Transcriptional regulator, putative, expressed (LOC_Os10g40780), Oryza sativa

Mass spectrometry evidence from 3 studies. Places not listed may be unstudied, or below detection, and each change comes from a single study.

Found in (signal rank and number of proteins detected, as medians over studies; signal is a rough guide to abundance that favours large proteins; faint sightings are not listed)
• leaf (Oryza sativa with Magnaporthe oryzae) — #790 of 2300 (1 study)
• leaf — #900 of 2200 (2 studies, 870 to 920)
• cultured cells — #960 of 1900 (1 study)